# Npm3 – Nucleoplasmin-3 in Mus musculus

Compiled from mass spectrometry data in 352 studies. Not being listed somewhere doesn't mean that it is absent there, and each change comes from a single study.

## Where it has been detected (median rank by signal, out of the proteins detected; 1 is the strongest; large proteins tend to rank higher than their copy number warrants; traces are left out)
- CGR8 cells — #310 of 6000 (1 study)
- preCFU-E bone marrow progenitors — #420 of 4400 (1 study)
- CD8+ T cells — #530 of 6500 (15 studies, middle half 420 to 910)
- Pfa1 embryonic fibroblasts — #290 of 1900 (1 study)
- J774A.1 cells — #520 of 5900 (1 study)
- activated T cells — #330 of 2300 (1 study)
- Hepa 1-6 cells — #600 of 6100 (2 studies, 350 to 850)
- BMA3.1A7 cells — #620 of 5500 (1 study)
- LSK hematopoietic stem and progenitor cells — #340 of 1500 (1 study)
- pancreatic epithelial cells — #640 of 5400 (1 study)
- small cell lung cancer cells — #680 of 5700 (1 study)
- cytotoxic T cells — #730 of 6600 (5 studies, 490 to 970)
- thymus — #810 of 7900 (2 studies, 620 to 1000)
- Ba/F3 cells — #660 of 4900 (3 studies, 240 to 1700)
- pluripotent stem cells — #820 of 7000 (1 study)
- RIL-175 cells — #440 of 1900 (1 study)
- Th17 cells — #560 of 3100 (1 study)
- Hoxb8 progenitor cells — #700 of 4800 (1 study)
- pancreatic cancer cells — #880 of 7100 (1 study)
- head — #800 of 5800 (1 study)
- spleen T cells — #620 of 3300 (1 study)
- IMG microglial cells — #940 of 7700 (2 studies, 620 to 1300)
- preMegE bone marrow progenitors — #710 of 4200 (1 study)
- CT26 cells — #500 of 2100 (1 study)
- lung adenocarcinoma cells — #820 of 5500 (1 study)
- CD4+ T cells — #900 of 6600 (8 studies, middle half 600 to 1500)
- round spermatids — #870 of 6100 (2 studies, 840 to 910)
- gastruloids — #820 of 5000 (1 study)
- embryonic stem cells — #810 of 5000 (25 studies, middle half 350 to 1100)
- blood progenitor cells — #1100 of 8300 (1 study)
- BV-2 cells — #930 of 6000 (5 studies, 620 to 1100)
- MC3T3 cells — #260 of 480 (1 study)
- cancer-associated fibroblasts — #900 of 5500 (1 study)
- bone marrow stromal cells — #350 of 800 (1 study)
- NCU10K cells — #750 of 3600 (1 study)
- NIH-3T3 cells — #850 of 4600 (8 studies, middle half 550 to 1400)
- mIMCD-3 cells — #940 of 5100 (2 studies, 560 to 1300)
- T-cell blasts — #850 of 4100 (1 study)
- naive CD4+ T cells — #840 of 3800 (3 studies, 760 to 880)
- renal proximal tubule cells — #620 of 2000 (1 study)
- LM3 cells — #1000 of 5800 (1 study)
- kidney medullary cells — #900 of 4200 (1 study)
- MEF cells — #1000 of 5100 (1 study)
- fetal liver HSPCs — #880 of 3800 (1 study)
- marginal zone B cells — #1000 of 4900 (1 study)
- RAW264.7 cells — #1000 of 5100 (4 studies, 550 to 2200)
- splenic marginal zone B cells — #1000 of 4900 (1 study)
- bEnd.3 cells — #1100 of 5300 (2 studies, 480 to 1700)
- liver-recruited macrophages — #1000 of 4600 (1 study)
- activated B cells — #1400 of 7800 (2 studies, 740 to 2000)
- hepatoma cells — #1400 of 8600 (1 study)
- lineage-negative bone marrow cells — #990 of 4000 (1 study)
- pelvis — #1200 of 6100 (1 study)
- femur — #1300 of 6200 (1 study)
- activated splenocytes — #1200 of 5000 (1 study)
- spermatocytes — #1400 of 7000 (1 study)
- forearm bone — #1300 of 6400 (1 study)
- neural stem cells — #1100 of 4000 (3 studies, 1000 to 2200)
- immortalized bone marrow-derived macrophages — #1100 of 4400 (5 studies, 460 to 1800)
- hematopoietic progenitor cells — #1400 of 6600 (1 study)
- primary myoblasts — #1200 of 5000 (2 studies, 940 to 1500)
- AML12 cells — #1100 of 4100 (3 studies, 500 to 1300)
- embryonic cerebral cortex — #1400 of 6200 (2 studies, 160 to 2600)
- pre-B cells — #970 of 3000 (2 studies, 840 to 1100)
- AML cells — #1400 of 5600 (1 study)
- Y1 cells — #1100 of 3400 (1 study)
- leukemia stem cells — #1500 of 6100 (2 studies, 640 to 2300)
- intestinal organoids — #1300 of 4600 (3 studies, 710 to 1300)
- T cells — #1400 of 5100 (4 studies, 400 to 2300)
- naive CD8+ T cells — #1400 of 4700 (2 studies, 530 to 2200)
- mammary tumor cells — #1000 of 2800 (2 studies, 540 to 1500)
- spinal cord stem cell cultures — #1800 of 7700 (1 study)
- iKras PDAC cells — #1500 of 5100 (1 study)
- posterior presomitic mesoderm — #1800 of 7400 (1 study)
- retinal progenitor cells — #1400 of 4700 (1 study)
- bone marrow pro/pre-B cells — #1300 of 4200 (1 study)
- immortalized macrophages — #1500 of 4900 (1 study)
- bone marrow monocytes — #1400 of 4100 (1 study)
- Neuro-2a cells — #1800 of 6900 (3 studies, 450 to 3300)
- spleen B cells — #1700 of 5900 (2 studies, 1200 to 2100)
- 3T3-L1 adipocytes — #1200 of 3000 (1 study)
- E0771 cells — #1700 of 6000 (1 study)
- activated CD4+ T cells — #1500 of 4600 (2 studies, 1100 to 2000)
- CLU177 cells — #1500 of 4100 (1 study)
- oocytes — #1600 of 4800 (2 studies, 670 to 2500)
- intestine — #2000 of 7600 (3 studies, 1900 to 3000)
- testis — #1800 of 5900 (7 studies, 790 to 2700)
- C2C12 cells — #1800 of 6100 (2 studies, 1400 to 2200)
- osteoclasts — #1400 of 3400 (1 study)
- spleen — #2000 of 7500 (9 studies, middle half 1700 to 2600)
- embryonic fibroblasts — #1800 of 5500 (25 studies, middle half 840 to 2100)
- ileum — #1800 of 6100 (1 study)
- spermatogonia — #1800 of 5900 (2 studies, 1100 to 2600)
- paw skin — #2000 of 6900 (2 studies, 2000 to 2100)
- neuroblastoma tumor — #2200 of 8200 (2 studies, 2200 to 2300)
- anterior presomitic mesoderm — #2200 of 7500 (1 study)
- γδT17 cells — #1900 of 6100 (1 study)
- muscle stem cells — #1900 of 5900 (2 studies, 970 to 2900)
- MutuDC cells — #2000 of 6400 (1 study)
- hepatocytes — #2000 of 6600 (3 studies, 1900 to 4800)
- blastocyst — #1800 of 5100 (2 studies, 1300 to 2400)
- jejunum — #1900 of 5400 (3 studies, 830 to 3700)
- Hoxb8-FL cells — #1300 of 2600 (1 study)
- induced regulatory T cells — #1600 of 3800 (1 study)
- calvaria — #1800 of 4600 (1 study)
- microglia — #2100 of 6300 (7 studies, 1100 to 4000)
- neural progenitor cells — #1800 of 4600 (2 studies, 1600 to 2000)
- somites — #2300 of 7500 (1 study)
- Th2 cells — #2200 of 7100 (1 study)
- C2C12 myotubes — #1600 of 3800 (3 studies, 800 to 3400)
- lung tumor-derived cells — #1200 of 2000 (1 study)
- splenic red pulp macrophages — #2200 of 6400 (1 study)
- embryo — #2000 of 5400 (2 studies, 580 to 3400)
- distal colon — #2100 of 6000 (1 study)
- bone marrow-derived macrophages — #2100 of 5600 (6 studies, 1800 to 3900)
- ovary — #2300 of 6900 (2 studies, 1300 to 3400)
- splenic CD4+ T cells — #1200 of 1700 (1 study)
- peritoneal macrophages — #2300 of 6800 (1 study)
- pancreatic cancer organoids — #2000 of 5100 (1 study)
- cecal submucosal edema — #1300 of 2100 (1 study)
- bone marrow — #2200 of 5800 (2 studies, 1700 to 2700)
- fibroblasts — #2300 of 6400 (2 studies, 1200 to 3500)
- primary hepatocytes — #2100 of 4900 (2 studies, 1800 to 2400)
- colon — #2400 of 6800 (4 studies, 2100 to 3500)
- proximal colon — #2300 of 5900 (1 study)
- blood basophils — #1800 of 3700 (1 study)
- colon (Mus musculus with Citrobacter rodentium) — #2100 of 4700 (1 study)
- back skin — #1900 of 3600 (1 study)
- hematopoietic stem cells — #2300 of 5100 (2 studies, 550 to 4000)
- pericytes — #2300 of 5000 (1 study)
- tail tendon — #1500 of 2300 (1 study)
- forepaw — #1900 of 3500 (1 study)
- small intestine epithelium — #2100 of 4200 (2 studies, 1800 to 2400)
- cardiac outflow tract — #2600 of 6200 (1 study)
- alveolar macrophages — #2100 of 4000 (1 study)
- Pfa1 cells — #2100 of 4100 (1 study)
- B cells — #2300 of 4700 (2 studies)
- spinal cord macrophages — #3100 of 8400 (1 study)
- Paneth cells — #2300 of 4600 (1 study)
- small intestine — #2800 of 6900 (1 study)
- cultured microglia — #2900 of 7000 (1 study)
- neocortex — #2600 of 5100 (1 study)
- calvarial osteoblasts — #2500 of 4800 (1 study)
- morula — #2400 of 4300 (2 studies, 2100 to 2700)
- pancreas — #3200 of 7400 (2 studies, 2600 to 3800)
- lens — #2100 of 3200 (1 study)
- KPK cells — #2300 of 3700 (1 study)
- thoracic aorta — #3400 of 7900 (1 study)
- GT1-7 cells — #2500 of 4200 (1 study)
- intestinal crypts — #2500 of 4100 (1 study)
- Paneth cells (Mus musculus with Salmonella enterica) — #2700 of 4600 (1 study)
- intestinal epithelial cells — #3400 of 7300 (1 study)
- liver — #3300 of 6400 (17 studies, middle half 2200 to 4400)
- glomerulus — #3600 of 7400 (2 studies, 2200 to 4900)
- B16-F10 cells — #3600 of 7400 (1 study)
- N9 microglia — #3400 of 6300 (1 study)
- stomach — #3800 of 8000 (2 studies, 3400 to 4300)
- cecum — #2800 of 4200 (1 study)
- cortical cultures — #2800 of 4200 (1 study)
- reprogrammed hepatocytes — #2700 of 3800 (1 study)
- cortical cultures (Mus musculus with Human alphaherpesvirus 1) — #2800 of 4100 (1 study)
- hippocampal neurons — #3800 of 7300 (2 studies, 3100 to 4400)
- kidney — #3900 of 7700 (6 studies, 1600 to 6700)
- subcutaneous white adipose tissue — #3700 of 6900 (2 studies, 3300 to 4100)
- bone marrow inflammatory monocytes — #3700 of 6700 (1 study)
- tenocytes — #3600 of 6200 (1 study)
- lung — #4400 of 8800 (4 studies, 3200 to 6000)
- colon epithelium (Mus musculus with Citrobacter rodentium) — #3800 of 6300 (1 study)
- pancreatic islets — #4400 of 8400 (3 studies, 3700 to 5200)
- epididymal white adipose tissue — #4000 of 6700 (2 studies, 3000 to 5000)
- cortical neurons — #3800 of 6000 (3 studies, 2200 to 4800)
- LLC cells — #3600 of 5500 (1 study)
- NSC-34 cells — #3900 of 6300 (1 study)
- skeletal muscle — #4400 of 7500 (2 studies, 2900 to 5900)
- kidney tubules — #3800 of 5600 (1 study)
- MH22a cells — #4100 of 6300 (1 study)
- preosteoclasts — #3800 of 5600 (1 study)
- mast cells — #4200 of 6600 (1 study)
- liver sinusoidal endothelial cells — #4400 of 6500 (1 study)
- hippocampus — #4600 of 6600 (1 study)

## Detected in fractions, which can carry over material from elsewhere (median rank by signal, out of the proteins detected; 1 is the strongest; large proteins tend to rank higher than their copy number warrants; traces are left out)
- pachytene/diplotene/diakinesis spermatocytes, chromatin — #87 of 2000 (1 study)
- embryonic stem cells, nucleus — #180 of 5400 (2 studies, 110 to 260)
- embryonic stem cells, acid-extracted histones — #140 of 1200 (1 study)
- leptotene/zygotene spermatocytes, chromatin — #200 of 1700 (1 study)
- embryonic fibroblasts, culture medium — #180 of 1000 (1 study)
- pluripotent stem cells, chromatin — #480 of 5600 (1 study)
- embryonic stem cells, nuclear extract — #390 of 3200 (2 studies, 340 to 450)
- embryonic stem cells, chromatin — #410 of 3400 (6 studies, 150 to 1100)
- small intestinal epithelial cells, cytosol — #510 of 4900 (1 study)
- epiblast stem cells, chromatin — #480 of 4000 (1 study)
- T-cell blasts, T-cell immunological synaptosomes — #440 of 3300 (1 study)
- early differentiated embryonic stem cells, chromatin — #560 of 4200 (1 study)
- mesothelial cells, cytosol — #580 of 4200 (1 study)
- stem cells, chromatin — #650 of 4600 (1 study)
- bone marrow-derived dendritic cells, phagosomes — #510 of 2300 (1 study)
- C2C12 cells, nucleus — #830 of 5800 (1 study)
- hepatic stellate cells, cytosol — #690 of 3100 (1 study)
- T-cell blasts, exosomes — #760 of 3500 (1 study)
- hepatic stellate cells, membranes — #820 of 3900 (1 study)
- embryonic stem cells, cytosol — #800 of 3300 (1 study)
- induced regulatory T cells, cell surface — #680 of 2400 (1 study)
- small intestinal epithelial cells, membranes — #1200 of 6400 (1 study)
- J774 macrophages, light membranes — #830 of 3100 (1 study)
- mesothelial cells, membranes — #1200 of 6000 (1 study)
- E0771 LM2 cells, plasma membrane — #900 of 3300 (1 study)
- bone marrow, cytoplasm — #1300 of 7300 (1 study)
- kidney, nuclear extract — #1700 of 7200 (1 study)
- C2C12 cells, cytoplasm — #1800 of 6900 (1 study)
- bone marrow, membranes — #2500 of 8500 (1 study)

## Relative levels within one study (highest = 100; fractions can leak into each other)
- blastocyst 100, morula 78, late 1-cell embryo 27, 8-cell embryo 25, down to MII oocytes 16
- BV-2 cells 100, microglia 47, cultured microglia 14
- paw skin 100, dorsal root ganglion 13, dorsal spinal cord 12
- fractions of 4T1 cells: large extracellular vesicles 100, 2800 g pellet 74, small extracellular vesicles 70, blebbisomes 46, down to motile vesicles 10

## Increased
- LPS + IL-4 stimulation vs naive — primary B cells from mouse lymph nodes, activated in culture — 3× (n=3)
- LPS and IL-4 (24 h) vs naive — CD19+ B cells sorted from lymph nodes of adult C57BL/6 mice — 1.9× (n=3)
- TLR9 ligand added vs none, in wild-type B cells stimulated with anti-IgM and anti-CD40 — splenic CD23+ B cells from mice, purified and stimulated in vitro — 1.4× (n=4)
- TLR9 ligand added vs none, in Rock1 knockout B cells stimulated with anti-IgM and anti-CD40 — splenic CD23+ B cells from mice, purified and stimulated in vitro — 1.4× (n=4)
- anti-CD40 + IL-4 (40 h) vs naive — B cells purified from lymph nodes of adult C57BL/6 mice — 1.8× (n=3)
- anti-IgM + anti-CD40 (40 h) vs naive — B cells purified from lymph nodes of adult C57BL/6 mice — 1.9× (n=3)
- anti-IgM + anti-CD40 + IL-4 (40 h) vs naive — B cells purified from lymph nodes of adult C57BL/6 mice — 2× (n=3)
- anti-IgM + IL-4 (40 h) vs naive — B cells purified from lymph nodes of adult C57BL/6 mice — 2× (n=3)
- wild-type C. rodentium-attached cells (6 dpi) vs uninfected — EpCAM+ colonic epithelial cells sorted from distal colon of C57BL/6 mice — 1.5× (n=3)
- CRM12 C. rodentium-attached cells (6 dpi) vs uninfected — EpCAM+ colonic epithelial cells sorted from distal colon of C57BL/6 mice — 1.8× (n=3)
- CYLD-deficient vs wild-type, day 3 of reprogramming — mouse embryonic fibroblasts and early iPSC colonies during reprogramming with Yamanaka factors — 1.5× (n=3)
- CYLD-deficient vs wild-type, day 4 of reprogramming — mouse embryonic fibroblasts and early iPSC colonies during reprogramming with Yamanaka factors — 2× (n=3)
- day 3 vs day 0 of reprogramming, wild-type — mouse embryonic fibroblasts and early iPSC colonies during reprogramming with Yamanaka factors — 2.6× (n=3)
- Kras G12D induction (doxycycline 24 h) vs uninduced — RNA-crosslinked protein interface fraction (OOPS) of mouse iKras pancreatic ductal adenocarcinoma cells — 1.7× (n=6)
- Kras G12D induction (doxycycline 24 h) vs uninduced — organic phase (non-RNA-bound) protein fraction (OOPS) of mouse iKras pancreatic ductal adenocarcinoma cells — 1.5× (n=8)
- LPS (6 h) vs untreated, in MARCKS knockout cells — immortalized mouse macrophages with CRISPR MARCKS knockout — 1.5× (n=3)
- LPS (24 h) vs untreated, in MARCKS knockout cells — immortalized mouse macrophages with CRISPR MARCKS knockout — 1.6× (n=3)
- wild-type Citrobacter rodentium infection vs uninfected — intestinal epithelial cells isolated from the colon of mice — 1.6× (n=2)
- advanced NASH (fibrotic) vs normal — liver of mice — 2.5× (n=8)
- liver-specific Lonp1 knockout vs wild type — liver of mice — 2.6× (n=3)
- low arginine vs normal arginine medium, both with DMSO — mouse MBEC4 brain microvascular endothelial cells — 1.9× (n=3)
- low arginine vs normal arginine medium, both with GCN2iB — mouse MBEC4 brain microvascular endothelial cells — 1.9× (n=3)
- Ndufs4 knockout vs non-targeting control — allograft tumors of mouse melanoma cells grown in C57BL/6 mice — 1.4× (n=4)
- morula vs 8-cell embryo — mouse oocytes and preimplantation embryos — 3× (n=3)
- 24 h activation with anti-CD3/CD28 vs resting, young mice — naive CD4+ T cells purified from spleens of mice — 1.8× (n=3)

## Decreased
- Compound 27 Elovl1 inhibitor (7 days) vs vehicle — membrane fraction of bone marrow cells from INR leukemic mice co-cultured with bone marrow endothelial cells — 3.3× (n=3)
- 4 weeks vs 1 week of age — brain of C57BL/6J mice — quantified only in 1 week (n=9)
- ZNG1 mutant vs wild type, both with Beng50 — cultured mouse cells with mutant ZNG1 vs cultured mouse cells with wild-type ZNG1 — 1.6× (n=4)
- Lonp1 siRNA knockdown (48 h) vs non-targeting siRNA — immortalized mouse embryonic fibroblasts — 1.6× (n=3)
- 50 nM rapamycin (40 h) vs DMSO in Ctu1 knockout cells — mouse EPP2 pancreatic cancer cells with doxycycline-induced Cas9 — 1.6× (n=5)
- day 4 neutrophils vs day 0 progenitors, control cells — neutrophils differentiated from mouse Hoxb8 cells for 4 days vs mouse Hoxb8 cell-derived progenitors, before differentiation — 14× (n=3)
- differentiated enterocyte-like state (Wnt inhibition with IWP-2) vs crypt-like state (Wnt stimulation with CHIR99021) — mini-gut organoids grown from mouse Lgr5+ intestinal stem cells in Matrigel — 1.6× (n=3)
- differentiated (Wnt inhibition, IWP-2) vs crypt-like (Wnt stimulation, CHIR99021) — mini-gut organoids grown in Matrigel from mouse Lgr5+ intestinal stem cells — 1.6× (n=3)
- 4 weeks vs 1 week of age — kidney of C57BL/6J mice — 3× (n=10)
- postnatal day 1 vs embryonic day 15.5, wild type — whole lenses of postnatal day 1 C57BL/6J mice vs whole lenses of embryonic day 15.5 C57BL/6J mice — 1.8× (n=3)
- NPLC0393 vs no NPLC0393, both with CCl4 — liver of male C57BL/6 mice — 1.4× (n=3)
- 4 weeks vs 1 week of age — liver of C57BL/6J mice — 1.8× (n=10)
- IgE and IL-33 vs untreated — cultured primary mouse mast cells — 1.9× (n=4)
- tirapazamine-resistant subline (kept in 5 µM tirapazamine) vs parental line — mouse MH22a hepatoma cells — 1.4× (n=3)
- postnatal day 5 vs day 2 — oocytes isolated from mouse ovaries — 4.1× (n=6)
- postnatal day 10 vs day 5 — oocytes isolated from mouse ovaries — 3.5× (n=6)
- round spermatids vs late diplotene spermatocytes — sorted male germ cells from mouse testis — 1.7× (n=3)
- early diplotene vs late pachytene spermatocytes — sorted male germ cells from mouse testis — 1.8× (n=3)
- cold (5 °C) vs thermoneutral (30 °C), 3 weeks — subcutaneous white adipose tissue of male C57BL/6J mice — 1.6× (n=5)
- NHWD870 (4 mg/kg, 3 weeks) vs untreated — testis of six-week-old male C57 mice — 1.9× (n=3)
- Stra8-Cre Rnu11 (U11 snRNA) knockout vs control — testes of postnatal day 14 mice — 1.7× (n=3)

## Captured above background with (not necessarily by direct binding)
- EdU pulse-chase (2 h) vs DMSO control with 2 h chase — streptavidin pull-downs of EdU-labelled DNA-bound proteins from murine polyomavirus-infected C57 mouse embryonic fibroblasts — 8.5× (n=5)
- TET1 pull-down from wild-type cells vs Tet1 knockout cells — anti-TET1 ChIP-MS pull-downs from mouse embryonic stem cells grown in serum plus LIF — 2.3× (n=3)
- MCM2-TurboID pull-down vs control — streptavidin pull-downs of biotinylated proteins from S-phase synchronized mouse NIH3T3 cells — 2.5× (n=2)

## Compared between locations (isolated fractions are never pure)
- MoVes vs small EVs — extracellular vesicles from mouse 4T1 breast cancer cells — 6.6× lower (n=3)
- MoVes vs large EVs — extracellular vesicles from mouse 4T1 breast cancer cells — 12× lower (n=3)
- kidney vs liver, ZT4 — Mus musculus nuclear extract — 1.9× higher (n=3)
- preCFU-E vs preMegE, both wild type — Mus musculus — 1.6× higher (n=3)
- TIS vs parental cell lysate — Mus musculus T-cell blasts — 3.4× higher (n=3)
- exosomes vs parental cell lysate — Mus musculus T-cell blasts — 3.7× lower (n=3)
- exosomes vs parental cell lysate — Mus musculus T-cell blasts — 1.6× higher (n=3)

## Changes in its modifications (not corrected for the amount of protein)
- S147 phosphorylation (Q9CPP0): 32 °C vs 37 °C, both in 350 mOsm/l medium — quiescent primary lung fibroblasts from mice, grown to confluence in culture — 1.5× higher (n=2)
- S147 phosphorylation (Q9CPP0): day 3 vs day 1 after plating, Erk1 R84H — mouse NIH3T3 cell clones stably expressing human Erk1 — 3.9× higher (n=3)
- S151 phosphorylation (Q9CPP0): day 3 vs day 1 after plating, Erk1 R84H — mouse NIH3T3 cell clones stably expressing human Erk1 — 3.5× higher (n=3)
- S155 phosphorylation (Q9CPP0): day 3 vs day 1 after plating, Erk1 R84H — mouse NIH3T3 cell clones stably expressing human Erk1 — 3.8× higher (n=3)